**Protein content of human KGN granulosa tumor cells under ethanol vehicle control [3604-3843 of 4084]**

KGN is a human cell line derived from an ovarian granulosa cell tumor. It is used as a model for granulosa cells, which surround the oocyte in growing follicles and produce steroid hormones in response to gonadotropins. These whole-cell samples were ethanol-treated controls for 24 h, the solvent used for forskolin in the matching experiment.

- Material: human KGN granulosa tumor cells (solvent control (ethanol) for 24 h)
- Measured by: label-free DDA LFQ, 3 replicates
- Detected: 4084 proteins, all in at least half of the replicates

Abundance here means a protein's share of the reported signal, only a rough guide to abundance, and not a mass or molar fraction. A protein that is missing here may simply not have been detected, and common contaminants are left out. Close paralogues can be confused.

- IMP4; 7.3 ppm
- MRPS18A; 7.3 ppm
- ZC3HC1; 7.3 ppm
- SAMD9; 7.2 ppm
- H1-3; 7.2 ppm
- XPC; 7.2 ppm
- MBLAC2; 7.2 ppm
- GHDC; 7.2 ppm
- CDC42EP4; 7.2 ppm
- TRAPPC5; 7.2 ppm
- SZRD1; 7.2 ppm
- ROBO1; 7.2 ppm
- TMX4; 7.1 ppm
- MICU2; 7.1 ppm
- RRP7A; 7.1 ppm
- PLEKHA6; 7.1 ppm
- NBN; 7.1 ppm, seen in 2 of 3
- CBL; 7.1 ppm
- HEATR3; 7.1 ppm
- NID1; 7.1 ppm, seen in 2 of 3
- PPP1R10; 7.1 ppm
- ATG16L1; 7.1 ppm
- CNRIP1; 7.1 ppm
- ZBTB20; 7.1 ppm
- ZSWIM8; 7.1 ppm
- UAP1L1; 7 ppm
- NUDT15; 7 ppm, seen in 2 of 3
- ARMC6; 7 ppm, seen in 2 of 3
- CTDP1; 7 ppm
- SACS; 7 ppm
- ANKRD52; 7 ppm, seen in 2 of 3
- DIDO1; 7 ppm
- GOLPH3L; 7 ppm
- RNF25; 7 ppm, seen in 2 of 3
- ZC3H4; 6.9 ppm
- SLC39A10; 6.9 ppm, seen in 2 of 3
- CCDC43; 6.9 ppm
- GRN; 6.9 ppm
- MGAT1; 6.9 ppm
- DECR2; 6.9 ppm
- PHF3; 6.8 ppm
- ROMO1; 6.8 ppm, seen in 2 of 3
- CHPF; 6.8 ppm
- SSH3; 6.8 ppm
- KCMF1; 6.8 ppm, seen in 2 of 3
- DCLK1; 6.8 ppm
- CASTOR2; 6.8 ppm
- MYEF2; 6.8 ppm
- GABARAP; 6.7 ppm, seen in 2 of 3
- CXorf38; 6.7 ppm
- HECW2; 6.7 ppm, seen in 2 of 3
- NAA20; 6.7 ppm
- NUMBL; 6.7 ppm
- ATP2B1; 6.7 ppm, seen in 2 of 3
- PSME3IP1; 6.7 ppm
- PQBP1; 6.7 ppm
- CDK9; 6.7 ppm
- GRK2; 6.7 ppm
- BABAM1; 6.6 ppm
- AAMP; 6.6 ppm, seen in 2 of 3
- PPP1R11; 6.6 ppm
- IWS1; 6.6 ppm
- AKT2; 6.6 ppm
- CAMSAP1; 6.6 ppm
- ARID1A; 6.6 ppm
- DLGAP4; 6.6 ppm
- CDH13; 6.6 ppm, seen in 2 of 3
- TSR2; 6.5 ppm
- EI24; 6.5 ppm
- RCL1; 6.5 ppm
- CARD19; 6.5 ppm
- METTL13; 6.5 ppm
- CMSS1; 6.5 ppm
- TRMT61A; 6.5 ppm
- TAB1; 6.5 ppm
- MTFR1L; 6.5 ppm
- NOVA1; 6.4 ppm
- CCS; 6.4 ppm, seen in 2 of 3
- CFDP1; 6.4 ppm
- APAF1; 6.4 ppm
- RSRC2; 6.4 ppm
- FBXL18; 6.4 ppm
- MAP3K7; 6.3 ppm
- TRMT1L; 6.3 ppm
- BID; 6.3 ppm, seen in 2 of 3
- AFG2A; 6.3 ppm
- MBD2; 6.3 ppm, seen in 2 of 3
- ATG5; 6.3 ppm, seen in 2 of 3
- TOM1; 6.2 ppm
- UBAP1; 6.2 ppm
- PI4KA; 6.2 ppm
- MECR; 6.2 ppm, seen in 2 of 3
- SEPTIN6; 6.2 ppm
- SCRN3; 6.2 ppm
- PLXDC2; 6.2 ppm
- MAK16; 6.2 ppm, seen in 2 of 3
- PPAN; 6.2 ppm
- VIRMA; 6.2 ppm
- PRPF38A; 6.2 ppm
- NFYA; 6.1 ppm
- RCOR1/RCOR3; 6.1 ppm
- EXD2; 6.1 ppm
- LMF2; 6.1 ppm, seen in 2 of 3
- HERC2; 6.1 ppm, seen in 2 of 3
- DCAF13; 6.1 ppm
- MT-ND4; 6.1 ppm
- PLA2G15; 6.1 ppm
- INPP5K; 6.1 ppm
- SREK1; 6.1 ppm, seen in 2 of 3
- MT-ATP8; 6.1 ppm
- STK26; 6.1 ppm, seen in 2 of 3
- VASN; 6 ppm
- KIF11; 6 ppm
- FUNDC2; 6 ppm, seen in 2 of 3
- FCHO2; 6 ppm, seen in 2 of 3
- EXOSC8; 6 ppm
- HSDL1; 6 ppm
- KLHL4; 5.9 ppm
- MGP; 5.9 ppm
- MID1; 5.9 ppm, seen in 2 of 3
- TCF25; 5.9 ppm
- TYMS; 5.9 ppm
- MORF4L1; 5.9 ppm
- NAA35; 5.9 ppm
- ACYP1; 5.9 ppm
- ITM2C; 5.9 ppm, seen in 2 of 3
- ARIH2; 5.9 ppm
- CASP7; 5.8 ppm, seen in 2 of 3
- GATA4; 5.8 ppm
- DENND2B; 5.8 ppm
- ELP3; 5.8 ppm, seen in 2 of 3
- SLC17A5; 5.8 ppm
- HSD17B7; 5.8 ppm
- GXYLT1; 5.8 ppm
- ZZEF1; 5.8 ppm
- THOC7; 5.8 ppm, seen in 2 of 3
- EARS2; 5.7 ppm
- OSGEP; 5.7 ppm
- DDX41; 5.7 ppm
- NDUFB7; 5.7 ppm, seen in 2 of 3
- BNIP1; 5.7 ppm, seen in 2 of 3
- ARHGAP5; 5.7 ppm
- MIPEP; 5.7 ppm
- CWF19L1; 5.7 ppm, seen in 2 of 3
- CCDC9; 5.7 ppm, seen in 2 of 3
- C8orf33; 5.7 ppm
- GATD1; 5.6 ppm
- APLP2; 5.6 ppm, seen in 2 of 3
- OXR1; 5.6 ppm
- SAMD9L; 5.6 ppm
- TACC1; 5.6 ppm
- BACH1; 5.6 ppm
- PYROXD2; 5.5 ppm, seen in 2 of 3
- URGCP; 5.5 ppm
- SMURF2; 5.5 ppm, seen in 2 of 3
- FRMD4A; 5.5 ppm, seen in 2 of 3
- MRPS11; 5.5 ppm, seen in 2 of 3
- SIRT3; 5.5 ppm
- DCUN1D5; 5.5 ppm, seen in 2 of 3
- ELOA; 5.5 ppm
- UTP3; 5.5 ppm
- ATG4B; 5.5 ppm, seen in 2 of 3
- ASDURF; 5.4 ppm
- WAPL; 5.4 ppm, seen in 2 of 3
- PTPN2; 5.4 ppm
- NELFCD; 5.4 ppm, seen in 2 of 3
- MPDZ; 5.4 ppm
- NDUFAF2; 5.4 ppm, seen in 2 of 3
- C3orf38; 5.4 ppm
- PLD1; 5.4 ppm
- SHPK; 5.4 ppm, seen in 2 of 3
- TELO2; 5.4 ppm, seen in 2 of 3
- MAPKAPK5; 5.4 ppm, seen in 2 of 3
- SCAF1; 5.3 ppm
- NTMT1; 5.3 ppm
- ADO; 5.3 ppm, seen in 2 of 3
- USP13; 5.3 ppm
- HTRA2; 5.3 ppm
- PIK3R2; 5.3 ppm
- INTS14; 5.3 ppm
- IKBKB; 5.3 ppm
- CCNK; 5.3 ppm
- MRPL20; 5.3 ppm
- GTF2E2; 5.3 ppm, seen in 2 of 3
- HIKESHI; 5.2 ppm
- LUC7L; 5.2 ppm
- ATG9A; 5.2 ppm, seen in 2 of 3
- GALT; 5.2 ppm, seen in 2 of 3
- PLSCR3; 5.2 ppm, seen in 2 of 3
- TRIM26; 5.2 ppm
- TMEM237; 5.2 ppm
- MLLT1; 5.2 ppm, seen in 2 of 3
- MRPS6; 5.2 ppm, seen in 2 of 3
- LRRC41; 5.1 ppm
- VPS52; 5.1 ppm
- POLR2M; 5.1 ppm, seen in 2 of 3
- GALC; 5.1 ppm, seen in 2 of 3
- LTV1; 5.1 ppm
- CNOT10; 5.1 ppm, seen in 2 of 3
- PDE5A; 5.1 ppm, seen in 2 of 3
- HINT3; 5.1 ppm
- UTP4; 5.1 ppm
- FASTKD2; 5.1 ppm
- NSA2; 5.1 ppm, seen in 2 of 3
- APOO; 5.1 ppm, seen in 2 of 3
- DIP2C; 5 ppm
- EXOSC1; 5 ppm
- RNF31; 5 ppm
- GM2A; 5 ppm, seen in 2 of 3
- ORMDL1/ORMDL3/ORMDL2; 5 ppm, seen in 2 of 3
- LMCD1; 5 ppm
- YIPF3; 5 ppm, seen in 2 of 3
- GTF3C2; 5 ppm
- ZNG1B/ZNG1A; 5 ppm
- ZDHHC20; 4.9 ppm
- POLD1; 4.9 ppm
- CCDC186; 4.9 ppm
- GOLGA1; 4.9 ppm
- NCS1; 4.9 ppm, seen in 2 of 3
- DPF2; 4.9 ppm, seen in 2 of 3
- RUNX1; 4.9 ppm
- WAC; 4.9 ppm, seen in 2 of 3
- ANKMY2; 4.9 ppm
- EXT2; 4.9 ppm, seen in 2 of 3
- TXNRD2; 4.9 ppm
- TOX4; 4.9 ppm
- SLC20A2; 4.8 ppm
- SLC16A7; 4.8 ppm
- RBM5; 4.8 ppm, seen in 2 of 3
- MZT2A/MZT2B; 4.8 ppm
- RASA3; 4.8 ppm
- LCLAT1; 4.8 ppm, seen in 2 of 3
- TRIM33; 4.8 ppm, seen in 2 of 3
- EMC10; 4.8 ppm
- RPF1; 4.8 ppm
- TTC27; 4.7 ppm
- ZC3H7B; 4.7 ppm, seen in 2 of 3
- ERMP1; 4.7 ppm
- TCEAL4; 4.7 ppm, seen in 2 of 3
- NISCH; 4.7 ppm